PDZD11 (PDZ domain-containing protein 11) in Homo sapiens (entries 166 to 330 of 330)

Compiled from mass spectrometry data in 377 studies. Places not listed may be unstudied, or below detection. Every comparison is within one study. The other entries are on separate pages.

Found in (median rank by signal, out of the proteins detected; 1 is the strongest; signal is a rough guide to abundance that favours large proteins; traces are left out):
• A549-ACE2 cells	rank 3600 of 5400 (2 studies, 3300 to 3800)
• breast	rank 4200 of 7300 (1 study)
• prostate cancer organoids	rank 4100 of 7100 (1 study)
• mesangial cells	rank 4000 of 6800 (1 study)
• D283 Med cells	rank 4800 of 9600 (1 study)
• Huh7 cells (Homo sapiens with SARS coronavirus)	rank 4000 of 6500 (1 study)
• aortic endothelial cells	rank 4600 of 8600 (1 study)
• 1BR3-hTERT cells	rank 4200 of 7400 (1 study)
• CaOV3 cells	rank 3500 of 5000 (1 study)
• HEK293T cells	rank 4000 of 6400 (19 studies, middle half 3400 to 4400)
• HCT116 cells	rank 4600 of 8700 (5 studies, 4100 to 6600)
• T-ALL cells	rank 4300 of 7500 (1 study)
• HFFF-TERT fibroblasts (Homo sapiens with human cytomegalovirus)	rank 4300 of 7300 (1 study)
• SW480 cells	rank 4200 of 6900 (5 studies, 3300 to 4600)
• cerebral cortex	rank 3700 of 5600 (1 study)
• A2780 cells	rank 4300 of 7300 (1 study)
• pancreatic tumor	rank 4600 of 8200 (2 studies, 4400 to 4700)
• BT-549 cells	rank 4200 of 7000 (3 studies, 2300 to 4200)
• lung	rank 5000 of 9800 (2 studies, 4000 to 6000)
• AC16 cells	rank 4100 of 6500 (2 studies, 3800 to 4300)
• brain	rank 4000 of 6300 (1 study)
• LNCaP cells	rank 4500 of 7700 (2 studies, 3600 to 5400)
• Huh7 cells (Homo sapiens with Severe acute respiratory syndrome coronavirus 2)	rank 4000 of 5900 (2 studies, 2700 to 5200)
• HT-1080 cells	rank 4300 of 6900 (2 studies, 2900 to 5700)
• iPSC-derived cardiomyocytes	rank 4200 of 6500 (3 studies, 1900 to 4300)
• MFM223 and MDA-MB-231 cells	rank 4300 of 6900 (1 study)
• iPSC-derived cardiac cells	rank 4300 of 6800 (1 study)
• iPSC-derived myoblasts	rank 3900 of 5700 (1 study)
• HEK293 Flp-In cells	rank 4800 of 8400 (1 study)
• pluripotent stem cells	rank 3900 of 5600 (1 study)
• exocrine pancreas parenchyma	rank 4000 of 5900 (1 study)
• myocardium	rank 4100 of 6000 (1 study)
• neural progenitor cells	rank 4600 of 7500 (2 studies, 4400 to 4800)
• SU.86.86 cells	rank 4700 of 7900 (1 study)
• HUVEC-CS cells	rank 4100 of 5900 (1 study)
• Ramos cells	rank 4400 of 6800 (1 study)
• HEK293 cells	rank 4600 of 7400 (18 studies, middle half 4300 to 4800)
• pericytes (Homo sapiens with Severe acute respiratory syndrome coronavirus 2)	rank 4300 of 6500 (1 study)
• embryoid bodies	rank 4500 of 7200 (1 study)
• A549-hACE2 cells	rank 4400 of 6700 (1 study)
• K029A cells	rank 4300 of 6300 (1 study)
• transplanted colon organoids	rank 4400 of 6700 (1 study)
• HFFF2 cells	rank 4500 of 6700 (1 study)
• Jurkat cells	rank 5000 of 8400 (3 studies, 3800 to 5300)
• OECM-1 cells	rank 4500 of 6700 (1 study)
• SH-SY5Y cells	rank 5300 of 9400 (5 studies, 4000 to 6200)
• hippocampal graft (Homo sapiens with Mus musculus)	rank 4800 of 7600 (1 study)
• A549-hACE2 cells (Homo sapiens with Severe acute respiratory syndrome coronavirus 2)	rank 4500 of 6700 (1 study)
• pericytes (Homo sapiens with Human immunodeficiency virus 1 with Severe acute respiratory syndrome coronavirus 2)	rank 4400 of 6500 (1 study)
• KM12C cells	rank 4600 of 6800 (1 study)
• NCI-H1568 cells	rank 4700 of 7200 (1 study)
• SW1990 cells	rank 4700 of 7000 (1 study)
• fibroblasts	rank 4800 of 7200 (2 studies, 4300 to 5300)
• LS180 cells	rank 5900 of 11000 (1 study)
• kidney endothelial cells	rank 5200 of 8500 (1 study)
• glioblastoma cells	rank 5300 of 8700 (2 studies, 4500 to 6000)
• iPSC-derived astrocytes (Homo sapiens with JC polyomavirus)	rank 5000 of 7600 (1 study)
• iPSC-derived neural cells	rank 5200 of 8300 (1 study)
• liver endothelial cells	rank 5300 of 8400 (1 study)
• OV231 cells	rank 4900 of 7200 (1 study)
• lung adenocarcinoma cells	rank 4900 of 7100 (2 studies, 3700 to 6000)
• foreskin fibroblasts	rank 4900 of 7200 (1 study)
• mobilized peripheral blood CD34+ cells	rank 5300 of 8300 (1 study)
• iPSC-derived dopaminergic neurons	rank 5400 of 8800 (1 study)
• lung endothelial cells	rank 5400 of 8500 (1 study)
• MDA-MB-468 cells	rank 6100 of 11000 (1 study)
• LS1034 cells	rank 5200 of 7900 (1 study)
• NCI-H660 cells	rank 5700 of 9500 (1 study)
• OPM-2 cells	rank 5300 of 8100 (1 study)
• brain endothelial cells	rank 5500 of 8500 (1 study)
• 293T cells	rank 5200 of 7600 (1 study)
• 293T cells (Homo sapiens with Severe acute respiratory syndrome coronavirus 2)	rank 5200 of 7600 (1 study)
• lymphoma cell lines	rank 5800 of 9100 (1 study)
• iPSC-derived retinal pigment epithelium	rank 5300 of 7600 (1 study)
• cardiac endothelial cells	rank 5600 of 8400 (1 study)
• blood outgrowth endothelial cells	rank 5600 of 8300 (1 study)
• HUVEC	rank 5900 of 8900 (2 studies, 5600 to 6200)
• cultured cancer cells	rank 5800 of 8300 (1 study)
• kidney tubular epithelial cells	rank 6300 of 9200 (1 study)
• 1321N1 cells	rank 6900 of 11000 (1 study)
• SK-MEL-28 cells	rank 7300 of 11000 (1 study)

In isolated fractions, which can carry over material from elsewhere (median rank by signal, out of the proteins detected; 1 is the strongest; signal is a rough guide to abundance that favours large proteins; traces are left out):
• NB-EBC1 cells, plasma membrane	rank 750 of 5000 (1 study)
• U2OS cells, mitochondrial membranes	rank 680 of 3600 (1 study)
• A549 cells, early endosomes (Homo sapiens with Influenza A virus)	rank 1100 of 7400 (1 study)
• U2OS cells, microtubule-enriched residue	rank 820 of 2800 (1 study)
• neuroblastoma xenograft, plasma membrane	rank 1100 of 4400 (1 study)

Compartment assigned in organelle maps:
• 60S ribosome	U2OS cells

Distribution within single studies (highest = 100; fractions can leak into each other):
• pancreas cancer cell lines 100, kidney cancer cell lines 91, liver cancer cell lines 86, biliary tract cancer cell lines 84, down to haematopoietic and lymphoid cancer cell lines 27
• embryonic stem cells 100, embryoid bodies 75, foreskin fibroblasts 54
• 2102Ep cells 100, embryonic stem cells 39
• PLC/PRF/5 cells 100, HuH-6 cells 81, Hep3B cells 72, HuH-1 cells 67, down to SNU-182 cells 19
• HPAC cells 100, MIA PaCa-2 cells 77, AsPC-1 cells 55, PANC-1 cells 31, down to SW1990 cells 22
• PLC/PRF/5 cells 100, Huh-6 cells 81, Hep3B cells 72, HuH-1 cells 67, down to PH5CH-LTm cells 16
• JHOC-5 cells 100, ES-2 cells 92, SK-OV-3 cells 67, OVSAHO cells 57, down to KURAMOCHI cells 36
• fractions of neural stem cells: nucleus 100, whole 64, cytosol 42

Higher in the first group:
• 22Rv1 prostate cancer cells vs benign RWPE-1 cells, both in MEM — human 22Rv1 prostate cancer cells vs human RWPE-1 benign prostate epithelial cells — 2.7-fold (n=3)
• auxin-induced UPF1 depletion (12 h) vs DMSO — human HCT116 cells with auxin-inducible degron-tagged UPF1 — 1.6-fold (n=3)
• chronic heat stress 39 °C for 4 days vs 37 °C, Hsp90α knockout — human HEK293T cells — 1.5-fold (n=3)
• MG132 vs DMSO in complete medium — human HEK293T cells — 1.6-fold (n=4)
• MG132 vs DMSO in cysteine-free medium — human HEK293T cells — 1.6-fold (n=4)
• 8 uM Bortezomib (4 h) vs untreated, proliferative cells — human IMR90 lung fibroblasts — 1.5-fold (n=4)
• iPSC 201B7 vs parental dermal fibroblasts — human induced pluripotent stem cells 201B7 vs human dermal fibroblasts HDF1388 in culture — 1.7-fold (n=3)
• day 10 of neuronal differentiation vs undifferentiated iPSCs — human KOLF2.1J iPSCs differentiated into neurons in culture — 1.9-fold (n=5)
• day 14 of neuronal differentiation vs undifferentiated iPSCs — human KOLF2.1J iPSCs differentiated into neurons in culture — 2.6-fold (n=5)
• day 21 of neuronal differentiation vs undifferentiated iPSCs — human KOLF2.1J iPSCs differentiated into neurons in culture — 1.7-fold (n=5)
• day 5 vs day 3 of doxycycline-induced NGN3 differentiation — human NGN3-inducible iPSC-derived neurons (NGN3m line) differentiated in culture — 3.6-fold (n=3)
• day 13 of differentiation vs day 0 iPSCs — human Ff-I01 iPSCs differentiated into hepatocyte-like cells in 2D culture — 1.5-fold (n=3)
• day 17 of differentiation vs day 0 iPSCs — human Ff-I01 iPSCs differentiated into hepatocyte-like cells in 2D culture — 3.4-fold (n=2)
• day 21 of differentiation vs day 0 iPSCs — human Ff-I01 iPSCs differentiated into hepatocyte-like cells in 2D culture — 2.2-fold (n=3)
• apical-out suspension culture vs Matrigel culture, both in differentiation medium for 6 days — human jejunal enteroids derived from adult stem cells — 1.7-fold (n=4)
• LNCaP prostate cancer cells vs benign RWPE-1 cells, both in MEM — human LNCaP prostate cancer cells vs human RWPE-1 benign prostate epithelial cells — 2.1-fold (n=3)
• day 15 of differentiation vs day 0, wild type — human LUHMES cells differentiated towards neurons in culture — quantified only in WT day 15 (n=3)
• formalin-fixed paraffin-embedded vs fresh frozen preservation — WHO grade I meningioma tumour tissue from patients — 1.5-fold (n=8)
• 3 nM carfilzomib (16 h) vs DMSO — human OPM2 multiple myeloma cells — 1.7-fold (n=3)
• PC3 prostate cancer cells vs benign RWPE-1 cells, both in MEM — human PC3 prostate cancer cells vs human RWPE-1 benign prostate epithelial cells — 2.2-fold (n=3)
• day 3 vs day 0 of neuronal induction, 2D culture — human ReNcell neural stem cells differentiated into neurons — 1.5-fold (n=2)
• day 8 vs day 0 of neuronal induction, 2D culture — human ReNcell neural stem cells differentiated into neurons — 1.7-fold (n=2)
• MZ1-resistant vs parental — human SUM159 breast cancer cells — 2.3-fold (n=4)

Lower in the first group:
• PeS-9 (4 µM, 48 h) vs DMSO vehicle — human 22Rv1 prostate cancer cells — 1.6-fold (n=3)
• cortical organoids (IDMA medium) vs undifferentiated iPSCs — 10-week cortical organoids differentiated from human induced pluripotent stem cells vs human induced pluripotent stem cells (UCLiOO017-A-1 line) — 2.8-fold (n=3)
• embryoid body differentiation vs undifferentiated stem cells — embryoid bodies differentiated from human HS980 embryonic stem cells vs human HS980 embryonic stem cells — 1.3-fold (n=3)
• invasive carcinoma vs FOXJ1-negative epithelium — laser-microdissected epithelial cells from human fallopian tube lesions and high-grade serous carcinoma — 1.6-fold (n=6)
• HCMV infection (72 h) vs mock, in wild-type cells — human HFF-1 foreskin fibroblasts — 1.6-fold (n=4)
• 25 µM mitragynine (24 h) vs DMSO vehicle — human HT-29 colorectal adenocarcinoma cells — quantified only in vehicle control (n=5)
• 50 µM mitragynine (24 h) vs DMSO vehicle — human HT-29 colorectal adenocarcinoma cells — 1.8-fold (n=5)
• MERS-CoV infection (24 h) vs mock — human Huh7 hepatoma cells — 1.3-fold (n=3)
• Ngn2-induced neurons (18 days) vs hiPSCs — human hiPSC-derived Ngn2-induced neurons vs human hiPSCs — 2.1-fold (n=2)
• day 4 vs day 0 of neuronal differentiation — H9 human embryonic stem cells differentiating into induced neurons by NGN2 induction — 1.3-fold (n=2)
• day 6 vs day 0 of neuronal differentiation — H9 human embryonic stem cells differentiating into induced neurons by NGN2 induction — 1.4-fold (n=2)
• day 8 vs day 0 of neuronal differentiation — H9 human embryonic stem cells differentiating into induced neurons by NGN2 induction — 1.4-fold (n=2)
• day 14 of neuronal induction vs undifferentiated iPSCs — human iPSC-derived cells carrying doxycycline-inducible NGN2, cultured feeder-free — 1.9-fold (n=3)
• Crohn's disease vs healthy control — intestinal biopsies (ileum or colon) from newly diagnosed, treatment-naive patients and healthy controls — 2.6-fold (n=67)
• day 60 vs day 5 of maturation, cTnC D65A mutant — human iPSC-derived cardiomyocytes — 3.1-fold (n=3)
• iPSC-derived endothelial cells (day 21) vs undifferentiated iPSCs — human iPSC-derived endothelial cells vs human induced pluripotent stem cells — 4.7-fold (n=3)
• day 3 of neuronal differentiation vs undifferentiated iPSCs — human KOLF2.1J iPSCs differentiated into neurons in culture — 3.6-fold (n=5)
• day 3 vs day 0 of doxycycline-induced NGN3 differentiation — human NGN3-inducible iPSC-derived neurons (NGN3m line) differentiated in culture — 2.5-fold (n=3)
• differentiation day 1 (24 h) vs proliferating myoblasts (day -1) — immortalized human KM155C25 skeletal muscle satellite cells — 1.3-fold (n=3)
• co-culture with neural progenitor cells vs spheroids alone — human MCF-7 breast cancer cells FACS-sorted from 3D spheroids — 1.3-fold (n=4)
• STARD7 shRNA knockdown vs control shRNA — human MCF7 breast cancer cells — 1.6-fold (n=3)
• tamoxifen-resistant (TAMR) vs parental, both serum-starved and unstimulated — human MCF7 breast cancer cells — 1.7-fold (n=3)
• PRLX-93936 (500 nM, 10 h) vs DMSO — human PANC-1 pancreatic cancer cells — 2.8-fold (n=3)
• etoposide-resistant WERI-ETOR vs parental WERI-RB1 — human WERI-RB1 retinoblastoma cells — 1.9-fold (n=5)

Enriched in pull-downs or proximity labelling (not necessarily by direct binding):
• CAR-BirA BioID vs control construct — streptavidin pull-downs from human 16HBE bronchial epithelial cells — quantified only in CAR-BirA (n=4)
• Kir2.1 wild-type BioID vs transmembrane control BioID — BirA*-FLAG bait BioID streptavidin pull-downs from human Flp-In T-REx 293 cells — 7.9-fold (n=3)
• Kir2.1 Δ314-315 mutant BioID vs transmembrane control BioID — BirA*-FLAG bait BioID streptavidin pull-downs from human Flp-In T-REx 293 cells — 3.5-fold (n=3)
• nsp1-BioID2 pull-down vs BioID2-HA control pull-down — streptavidin pull-downs of biotinylated proteins from human HEK293 cells expressing BioID2 fusions — quantified only in nsp1-BioID2 (n=2)
• anti-CCT3 IP vs mock IgG IP, nuclear fraction — pull-downs from the nuclear fraction of DSP-crosslinked human HEK293-F cells — quantified only in nucleus CCT3 (n=4)
• miniTurbo-CSNK1G1 (30 min biotin) vs miniTurbo-V5 alone (60 min biotin) — streptavidin pull-downs from human HEK293T cells — quantified only in CK1γ1 bait (n=3)
• APEX2-HspB2 with equimolar HspB3 vs APEX2-NLS control — streptavidin pull-downs of biotinylated proteins from human HEK293T cells — 2.3-fold (n=2)
• HBc-HA pull-down vs empty vector control pull-down — anti-HA pull-downs from human HepG2-NTCP cells transfected with empty vector or HA-tagged hepatitis B virus core protein — quantified only in HBc-HA (n=3)
• GFP-WDFY2 pull-down vs GFP alone — GFP-Trap pull-downs from human hTERT-RPE1 cells stably expressing GFP-WDFY2 vs GFP-Trap pull-downs from human hTERT-RPE1 cells stably expressing GFP — quantified only in GFP-WDFY2 (n=3)
• AS25 monobody pull-down vs HA4 Y87A control monobody pull-down — streptavidin pull-downs with biotinylated monobodies from human K562 cell lysate — 2.5-fold (n=3)

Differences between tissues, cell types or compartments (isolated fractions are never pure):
• embryonal carcinoma cells vs foreskin fibroblasts — Homo sapiens — quantified only in EC cells (n=3)
• late vs early endosomes, infected without amphotericin B — Homo sapiens A549 cells — 3-fold lower (n=3)
• foreskin fibroblasts vs H9 embryonic stem cells — Homo sapiens — 1.4-fold lower (n=3)
• foreskin fibroblasts vs HS980 embryonic stem cells — Homo sapiens — 1.8-fold lower (n=3)
• immortalized HCMEC/D3 cells vs primary HBMVEC — Homo sapiens — 1.6-fold higher (n=3)
• hepatic stellate cells vs hepatocytes — Homo sapiens — quantified only in Hepatocytes (n=3)
• 30,000 g pellet vs 10,000 g pellet — extracellular vesicles from conditioned medium of human Jurkat cells — 2.4-fold higher (n=3)
• 100,000 g pellet vs 10,000 g pellet — extracellular vesicles from conditioned medium of human Jurkat cells — 3.8-fold higher (n=3)
• liver sinusoidal endothelial cells vs hepatocytes — Homo sapiens — 10-fold lower (n=3)
• nucleus vs whole cell input — human neural stem cells — 1.6-fold higher (n=4)
• nucleus vs cytosol — human neural stem cells — 2.4-fold higher (n=4)
• small extracellular vesicles vs cell lysate — human SW620 colorectal cancer cells — quantified only in SW620 sEV (n=3)
• large extracellular vesicles vs cell lysate — human SW620 colorectal cancer cells — quantified only in SW620 lEV (n=3)